**ROHU_033250, 60S ribosomal L7 in Labeo rohita [A0A498LJU3]**

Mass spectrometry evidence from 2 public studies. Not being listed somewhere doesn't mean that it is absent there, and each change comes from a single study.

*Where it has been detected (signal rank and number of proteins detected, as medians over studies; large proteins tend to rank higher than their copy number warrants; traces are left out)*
• intestine | #140 of 2000 (1 study)
• kidney (Labeo rohita with Edwardsiella tarda) | #200 of 660 (1 study)
• kidney | #280 of 820 (1 study)